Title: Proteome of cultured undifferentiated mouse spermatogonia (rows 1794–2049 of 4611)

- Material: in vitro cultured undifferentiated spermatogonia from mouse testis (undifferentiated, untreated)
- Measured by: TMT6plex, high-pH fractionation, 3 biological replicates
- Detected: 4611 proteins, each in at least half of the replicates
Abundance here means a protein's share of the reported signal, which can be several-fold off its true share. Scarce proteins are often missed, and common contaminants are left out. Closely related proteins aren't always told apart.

Rank	Symbol	Accession	Name	Share (ppm)
1794	Gid8	Q9D7M1	Glucose-induced degradation protein 8 homolog	130
1795	Dnajb12	Q9QYI4	DnaJ homolog subfamily B member 12	130
1796	Mapk7	Q9WVS8	Mitogen-activated protein kinase 7	130
1797	Rbm15	Q0VBL3	RNA-binding protein 15	130
1798	Cwf19l1	Q8CI33	CWF19-like protein 1	130
1799	Lypla1	P97823	Acyl-protein thioesterase 1	130
1800	Xpnpep1	Q6P1B1	Xaa-Pro aminopeptidase 1	130
1801	Gatad2b	Q8VHR5	Transcriptional repressor p66-beta	130
1802	Mogs	Q80UM7	Mannosyl-oligosaccharide glucosidase	130
1803	Tdrd7	Q8K1H1	Tudor domain-containing protein 7	130
1804	Jpt1	P97825	Jupiter microtubule associated homolog 1	130
1805	Ppp1cb	P62141	Serine/threonine-protein phosphatase PP1-beta catalytic subunit	130
1806	Ddx39a	Q8VDW0	ATP-dependent RNA helicase DDX39A	130
1807	Dync1li2	Q6PDL0	Cytoplasmic dynein 1 light intermediate chain 2	130
1808	Gatd3	Q9D172	Glutamine amidotransferase-like class 1 domain-containing protein 3, mitochondrial	130
1809	Cnpy2	Q9QXT0	Protein canopy homolog 2	130
1810	Parn	Q8VDG3	Poly(A)-specific ribonuclease PARN	130
1811	Cyb5r3	Q9DCN2	NADH-cytochrome b5 reductase 3	130
1812	Glce	Q9EPS3	D-glucuronyl C5-epimerase	130
1813	Nck1	Q99M51	SH2/SH3 adapter protein Nck1	130
1814	Plpbp	Q9Z2Y8	Pyridoxal phosphate homeostasis protein	130
1815	Mrps7	Q80X85	Small ribosomal subunit protein uS7m	130
1816	Pik3r2	O08908	Phosphatidylinositol 3-kinase regulatory subunit beta	130
1817	Plin3	Q9DBG5	Perilipin-3	130
1818	Pip4k2c	Q91XU3	Phosphatidylinositol 5-phosphate 4-kinase type-2 gamma	130
1819	Fam91a1	Q3UVG3	Protein FAM91A1	130
1820	Dhx38	Q80X98	Pre-mRNA-splicing factor ATP-dependent RNA helicase PRP16	130
1821	Ndufv2	Q9D6J6	NADH dehydrogenase [ubiquinone] flavoprotein 2, mitochondrial	130
1822	Wdr46	Q9Z0H1	WD repeat-containing protein 46	130
1823	Cyfip1	Q7TMB8	Cytoplasmic FMR1-interacting protein 1	130
1824	Akr1b8	P45377	Aldose reductase-related protein 2	130
1825	Maged1	Q9QYH6	Melanoma-associated antigen D1	130
1826	Smc5	Q8CG46	Structural maintenance of chromosomes protein 5	130
1827	Cpsf4	E0CXT7	Cleavage and polyadenylation specificity factor subunit 4	130
1828	Atp5mf	P56135	ATP synthase F(0) complex subunit f, mitochondrial	130
1829	Hspa14	Q99M31	Heat shock 70 kDa protein 14	130
1830	Lars2	Q8VDC0	Probable leucine--tRNA ligase, mitochondrial	130
1831	Hsd17b10	O08756	3-hydroxyacyl-CoA dehydrogenase type-2	130
1832	Prpf38a	Q4FK66	Pre-mRNA-splicing factor 38A	130
1833	Ube3c	Q80U95	Ubiquitin-protein ligase E3C	130
1834	Utp3	Q9JI13	Something about silencing protein 10	130
1835	Pdcd6	P12815	Programmed cell death protein 6	130
1836	Cnn3	Q9DAW9	Calponin-3	130
1837	Eif4h	Q9WUK2	Eukaryotic translation initiation factor 4H	130
1838	Tor1aip1	Q921T2	Torsin-1A-interacting protein 1	130
1839	Pepd	Q11136	Xaa-Pro dipeptidase	130
1840	Tpmt	O55060	Thiopurine S-methyltransferase	130
1841	Uba3	Q8C878	NEDD8-activating enzyme E1 catalytic subunit	130
1842	Rtn4	Q99P72	Reticulon-4	130
1843	Ddx31	Q6NZQ2	ATP-dependent DNA helicase DDX31	130
1844	Ipo7	Q9EPL8	Importin-7	130
1845	Mtch1	Q791T5	Mitochondrial carrier homolog 1	130
1846	Hibadh	Q99L13	3-hydroxyisobutyrate dehydrogenase, mitochondrial	130
1847	Wrnip1	Q91XU0	ATPase WRNIP1	130
1848	Brca1	P48754	Breast cancer type 1 susceptibility protein homolog	130
1849	Tbcd	Q8BYA0	Tubulin-specific chaperone D	130
1850	Fip1l1	Q9D824	Pre-mRNA 3'-end-processing factor FIP1	130
1851	Actr2	P61161	Actin-related protein 2	130
1852	Parg	O88622	Poly(ADP-ribose) glycohydrolase	130
1853	Gtpbp1	O08582	GTP-binding protein 1	130
1854	Nol7	Q9D7Z3	U3 small nucleolar RNA-associated protein NOL7	130
1855	Kit	P05532	Mast/stem cell growth factor receptor Kit	130
1856	Lamp2	P17047	Lysosome-associated membrane glycoprotein 2	130
1857	Znf609	Q8BZ47	Zinc finger protein 609	130
1858	Trir	Q9D735	Telomerase RNA component interacting RNase	130
1859	Eefsec	Q9JHW4	Selenocysteine-specific elongation factor	130
1860	Ndufb3	Q9CQZ6	NADH dehydrogenase [ubiquinone] 1 beta subcomplex subunit 3	130
1861	Mrpl13	Q9D1P0	Large ribosomal subunit protein uL13m	130
1862	Stt3b	Q3TDQ1	Dolichyl-diphosphooligosaccharide--protein glycosyltransferase subunit STT3B	130
1863	Wdr74	Q8VCG3	WD repeat-containing protein 74	130
1864	Pycr2	Q922Q4	Pyrroline-5-carboxylate reductase 2	130
1865	Thoc1	Q8R3N6	THO complex subunit 1	130
1866	Snx3	O70492	Sorting nexin-3	130
1867	Dbn1	Q9QXS6	Drebrin	130
1868	Med20	Q9R0X0	Mediator of RNA polymerase II transcription subunit 20	130
1869	Chmp7	Q8R1T1	Charged multivesicular body protein 7	130
1870	Ndc80	Q9D0F1	Kinetochore protein NDC80 homolog	130
1871	Eif6	O55135	Eukaryotic translation initiation factor 6	130
1872	Tpd52	Q62393	Tumor protein D52	130
1873	Rad54b	Q6PFE3	DNA repair and recombination protein RAD54B	130
1874	Rpl7l1	Q9D8M4	Large ribosomal subunit protein uL30-like 1	120
1875	Brat1	Q8C3R1	Integrator complex assembly factor BRAT1	120
1876	Rbmx2	Q8R0F5	RNA-binding motif protein, X-linked 2	120
1877	Strbp	Q91WM1	Spermatid perinuclear RNA-binding protein	120
1878	Cdc16	Q8R349	Cell division cycle protein 16 homolog	120
1879	Vps18	Q8R307	Vacuolar protein sorting-associated protein 18 homolog	120
1880	Senp8	Q9D2Z4	Sentrin-specific protease 8	120
1881	Atp1b3	P97370	Sodium/potassium-transporting ATPase subunit beta-3	120
1882	Tktl1	Q99MX0	Transketolase-like protein 1	120
1883	Luc7l3	Q5SUF2	Luc7-like protein 3	120
1884	Ppp6c	Q9CQR6	Serine/threonine-protein phosphatase 6 catalytic subunit	120
1885	Fis1	Q9CQ92	Mitochondrial fission 1 protein	120
1886	Eif2b2	Q99LD9	Translation initiation factor eIF2B subunit beta	120
1887	Nelfa	Q8BG30	Negative elongation factor A	120
1888	Nvl	Q9DBY8	Nuclear valosin-containing protein-like	120
1889	Cbfb	Q08024	Core-binding factor subunit beta	120
1890	Snx18	Q91ZR2	Sorting nexin-18	120
1891	Rbm5	Q91YE7	RNA-binding protein 5	120
1892	Fsaf1	Q8CIL4	40S small subunit processome assembly factor 1	120
1893	Tdp2	Q9JJX7	Tyrosyl-DNA phosphodiesterase 2	120
1894	Clybl	Q8R4N0	Citramalyl-CoA lyase, mitochondrial	120
1895	Copg2	Q9QXK3	Coatomer subunit gamma-2	120
1896	Scaper	B2RXS3	S phase cyclin A-associated protein in the ER	120
1897	Taf9b	Q6NZA9	Transcription initiation factor TFIID subunit 9B	120
1898	Msi1	Q61474	RNA-binding protein Musashi homolog 1	120
1899	Fignl1	Q8BPY9	Fidgetin-like protein 1	120
1900	Zw10	O54692	Centromere/kinetochore protein zw10 homolog	120
1901	Acp6	Q8BP40	Lysophosphatidic acid phosphatase type 6	120
1902	Pabpn1	Q8CCS6	Polyadenylate-binding protein 2	120
1903	Chchd6	Q91VN4	MICOS complex subunit Mic25	120
1904	Txndc12	Q9CQU0	Thioredoxin domain-containing protein 12	120
1905	Rps29	P62274	Small ribosomal subunit protein uS14	120
1906	Mfn1	Q811U4	Mitofusin-1	120
1907	Clasp1	J3QP81	CLIP-associating protein 1	120
1908	Spice1	Q8C804	Spindle and centriole-associated protein 1	120
1909	Aspscr1	Q8VBT9	Tether containing UBX domain for GLUT4	120
1910	Fdx1	P46656	Adrenodoxin, mitochondrial	120
1911	H2bc26/H2bu2	Q8CGP0	Histone H2B type 3-B	120
1912	Abcb7	Q61102	Iron-sulfur clusters transporter ABCB7, mitochondrial	120
1913	Tigar	Q8BZA9	Fructose-2,6-bisphosphatase TIGAR	120
1914	Tuba1b	P05213	Tubulin alpha-1B chain	120
1915	Clns1a	Q61189	Methylosome subunit pICln	120
1916	Hmg20a	Q9DC33	High mobility group protein 20A	120
1917	Nudt9	Q8BVU5	ADP-ribose pyrophosphatase, mitochondrial	120
1918	Utp4	Q8R2N2	U3 small nucleolar RNA-associated protein 4 homolog	120
1919	Fam98a	Q3TJZ6	Protein FAM98A	120
1920	Arrb2	Q91YI4	Beta-arrestin-2	120
1921	Stam2	O88811	Signal transducing adapter molecule 2	120
1922	Acaa1a	Q921H8	3-ketoacyl-CoA thiolase A, peroxisomal	120
1923	DSCC1	Q14AI0	Sister chromatid cohesion protein DCC1	120
1924	Guk1	Q64520	Guanylate kinase	120
1925	Rrp15	Q9CYX7	RRP15-like protein	120
1926	Gbp3	Q61107	Guanylate-binding protein 3	120
1927	Ubl4a	P21126	Ubiquitin-like protein 4A	120
1928	Ift74	Q8BKE9	Intraflagellar transport protein 74 homolog	120
1929	Ube2l3	P68037	Ubiquitin-conjugating enzyme E2 L3	120
1930	Pgam5	Q8BX10	Serine/threonine-protein phosphatase PGAM5, mitochondrial	120
1931	Cdc27	A2A6Q5	Cell division cycle protein 27 homolog	120
1932	Irf2bpl	Q8K3X4	Probable E3 ubiquitin-protein ligase IRF2BPL	120
1933	Ufc1	Q9CR09	Ubiquitin-fold modifier-conjugating enzyme 1	120
1934	Rpp38	Q80UU2	Ribonuclease P protein subunit p38	120
1935	Melk	Q61846	Maternal embryonic leucine zipper kinase	120
1936	8030474K03Rik	F6R3T1	RIKEN cDNA 8030474K03 gene	120
1937	Entpd6	Q3U0P5	Ectonucleoside triphosphate diphosphohydrolase 6	120
1938	Atrx	Q61687	Transcriptional regulator ATRX	120
1939	Wnk1	P83741	Serine/threonine-protein kinase WNK1	120
1940	Znf830	Q8R1N0	Zinc finger protein 830	120
1941	Ppfia1	B2RXW8	Ppfia1 protein	120
1942	Polr2l	P62876	DNA-directed RNA polymerases I, II, and III subunit RPABC5	120
1943	Trmt112	Q9DCG9	Multifunctional methyltransferase subunit TRM112-like protein	120
1944	Rhot1	Q8BG51	Mitochondrial Rho GTPase 1	120
1945	Wdtc1	Q80ZK9	WD and tetratricopeptide repeats protein 1	120
1946	Sccpdh	Q8R127	Saccharopine dehydrogenase-like oxidoreductase	120
1947	Med10	Q9CXU0	Mediator of RNA polymerase II transcription subunit 10	120
1948	Dhx16	G3X8X0	Pre-mRNA-splicing factor ATP-dependent RNA helicase DHX16	120
1949	Fam162a	Q9D6U8	Protein FAM162A	120
1950	Ppp4r2	Q0VGB7	Serine/threonine-protein phosphatase 4 regulatory subunit 2	120
1951	Cnot2	Q8C5L3	CCR4-NOT transcription complex subunit 2	120
1952	Isoc1	Q91V64	Isochorismatase domain-containing protein 1	120
1953	Fau	P62862	Ubiquitin-like FUBI-ribosomal protein eS30 fusion protein	120
1954	Hmgn5	Q9JL35	High mobility group nucleosome-binding domain-containing protein 5	120
1955	Mycbp2	Q7TPH6	E3 ubiquitin-protein ligase MYCBP2	120
1956	Nme1	P15532	Nucleoside diphosphate kinase A	120
1957	Atp5f1d	Q9D3D9	ATP synthase F(1) complex subunit delta, mitochondrial	120
1958	Mtf2	Q02395	Metal-response element-binding transcription factor 2	120
1959	Vps35	Q9EQH3	Vacuolar protein sorting-associated protein 35	120
1960	Ccnh	Q61458	Cyclin-H	120
1961	Vwa5a	Q99KC8	von Willebrand factor A domain-containing protein 5A	110
1962	Pde12	Q3TIU4	2',5'-phosphodiesterase 12	110
1963	Usp3	Q91W36	Ubiquitin carboxyl-terminal hydrolase 3	110
1964	Sp1	O89090	Transcription factor Sp1	110
1965	Trim33	Q99PP7	E3 ubiquitin-protein ligase TRIM33	110
1966	Incenp	Q9WU62	Inner centromere protein	110
1967	Rbm27	Q5SFM8	RNA-binding protein 27	110
1968	Myo1b	P46735	Unconventional myosin-Ib	110
1969	Qrsl1	Q9CZN8	Glutamyl-tRNA(Gln) amidotransferase subunit A, mitochondrial	110
1970	Mnat1	P51949	CDK-activating kinase assembly factor MAT1	110
1971	Npepl1	Q6NSR8	Probable aminopeptidase NPEPL1	110
1972	Scyl1	Q9EQC5	N-terminal kinase-like protein	110
1973	Ptcd3	Q14C51	Small ribosomal subunit protein mS39	110
1974	Drap1	Q9D6N5	Dr1-associated corepressor	110
1975	Imp3	Q921Y2	U3 small nucleolar ribonucleoprotein protein IMP3	110
1976	Ptpa	P58389	Serine/threonine-protein phosphatase 2A activator	110
1977	Iws1	Q8C1D8	Protein IWS1 homolog	110
1978	Pole	Q9WVF7	DNA polymerase epsilon catalytic subunit A	110
1979	Ciao2b	Q9D187	Cytosolic iron-sulfur assembly component 2B	110
1980	Lrrfip1	Q3UZ39	Leucine-rich repeat flightless-interacting protein 1	110
1981	Appl1	Q8K3H0	DCC-interacting protein 13-alpha	110
1982	Man2a1	P27046	Alpha-mannosidase 2	110
1983	Hdac2	P70288	Histone deacetylase 2	110
1984	Plcg1	Q62077	1-phosphatidylinositol 4,5-bisphosphate phosphodiesterase gamma-1	110
1985	Cisd3	B1AR13	CDGSH iron-sulfur domain-containing protein 3, mitochondrial	110
1986	Ankfy1	Q810B6	Rabankyrin-5	110
1987	Akap1	O08715	A-kinase anchor protein 1, mitochondrial	110
1988	Adpgk	Q8VDL4	ADP-dependent glucokinase	110
1989	Snx30	Q8CE50	Sorting nexin-30	110
1990	Polr2g	P62488	DNA-directed RNA polymerase II subunit RPB7	110
1991	Ergic1	Q9DC16	Endoplasmic reticulum-Golgi intermediate compartment protein 1	110
1992	H2ac20/Hist2h2aa1	Q64523	Histone H2A type 2-C	110
1993	Swap70	Q6A028	Switch-associated protein 70	110
1994	Psmb6	Q60692	Proteasome subunit beta type-6	110
1995	Nopchap1	Q9CX66	NOP protein chaperone 1	110
1996	Atad1	Q9D5T0	Outer mitochondrial transmembrane helix translocase	110
1997	Dynll2	Q9D0M5	Dynein light chain 2, cytoplasmic	110
1998	Ndufaf2	Q59J78	NADH dehydrogenase [ubiquinone] 1 alpha subcomplex assembly factor 2	110
1999	Eef2k	O08796	Eukaryotic elongation factor 2 kinase	110
2000	Cwc22	Q8C5N3	Pre-mRNA-splicing factor CWC22 homolog	110
2001	Ndufb9	Q9CQJ8	NADH dehydrogenase [ubiquinone] 1 beta subcomplex subunit 9	110
2002	Fdxr	Q61578	NADPH:adrenodoxin oxidoreductase, mitochondrial	110
2003	Thyn1	Q91YJ3	Thymocyte nuclear protein 1	110
2004	Ddx54	Q8K4L0	ATP-dependent RNA helicase DDX54	110
2005	Ccdc86	Q9JJ89	Coiled-coil domain-containing protein 86	110
2006	Lemd3	Q9WU40	Inner nuclear membrane protein Man1	110
2007	Pcyox1l	Q8C7K6	Prenylcysteine oxidase 1-like	110
2008	Ppfibp1	Q8C8U0	Liprin-beta-1	110
2009	Rbm4	Q8C7Q4	RNA-binding protein 4	110
2010	Wipf2	Q6PEV3	WAS/WASL-interacting protein family member 2	110
2011	Gfus	P23591	GDP-L-fucose synthase	110
2012	Ndufs8	Q8K3J1	NADH dehydrogenase [ubiquinone] iron-sulfur protein 8, mitochondrial	110
2013	Bckdhb	Q6P3A8	2-oxoisovalerate dehydrogenase subunit beta, mitochondrial	110
2014	Ctr9	Q62018	RNA polymerase-associated protein CTR9 homolog	110
2015	Eea1	Q8BL66	Early endosome antigen 1	110
2016	Dnaaf5	B9EJR8	Dynein axonemal assembly factor 5	110
2017	Ndufs4	Q9CXZ1	NADH dehydrogenase [ubiquinone] iron-sulfur protein 4, mitochondrial	110
2018	Snrpc	Q62241	U1 small nuclear ribonucleoprotein C	110
2019	Nfs1	Q9Z1J3	Cysteine desulfurase	110
2020	Nif3l1	Q9EQ80	NIF3-like protein 1	110
2021	Tubb6	Q922F4	Tubulin beta-6 chain	110
2022	Map4k4	P97820	Mitogen-activated protein kinase kinase kinase kinase 4	110
2023	Cadm1	Q8R5M8	Cell adhesion molecule 1	110
2024	Smap	Q9R0P4	Small acidic protein	110
2025	Pycr3	Q9DCC4	Pyrroline-5-carboxylate reductase 3	110
2026	Tfg	Q9Z1A1	TFG protein	110
2027	Scaf8	Q6DID3	SR-related and CTD-associated factor 8	110
2028	Orc3	Q9JK30	Origin recognition complex subunit 3	110
2029	Hmces	Q8R1M0	Abasic site processing protein HMCES	110
2030	Chmp2a	Q9DB34	Charged multivesicular body protein 2a	110
2031	Ankzf1	Q80UU1	tRNA endonuclease ANKZF1	110
2032	Asrgl1	Q8C0M9	Isoaspartyl peptidase/L-asparaginase	110
2033	Micos13	Q8R404	MICOS complex subunit MIC13	110
2034	Rngtt	O55236	mRNA-capping enzyme	110
2035	Znf687	Q9D2D7	Zinc finger protein 687	110
2036	Usp8	Q80U87	Ubiquitin carboxyl-terminal hydrolase 8	110
2037	Isy1	Q69ZQ2	Pre-mRNA-splicing factor ISY1 homolog	110
2038	Cdca8	Q8BHX3	Borealin	110
2039	Nelfe	P19426	Negative elongation factor E	110
2040	Acss2	Q9QXG4	Acetyl-coenzyme A synthetase, cytoplasmic	110
2041	Ddx51	Q6P9R1	ATP-dependent RNA helicase DDX51	110
2042	Eif4e	P63073	Eukaryotic translation initiation factor 4E	110
2043	Dnajc19	Q9CQV7	Mitochondrial import inner membrane translocase subunit TIM14	110
2044	Amdhd2	Q8JZV7	N-acetylglucosamine-6-phosphate deacetylase	110
2045	Gale	Q8R059	UDP-glucose 4-epimerase	110
2046	Pdxp	P60487	Chronophin	110
2047	Prmt9	Q3U3W5	Protein arginine N-methyltransferase 9	110
2048	Mta1	Q8K4B0	Metastasis-associated protein MTA1	110
2049	Hsd17b8	P50171	(3R)-3-hydroxyacyl-CoA dehydrogenase	110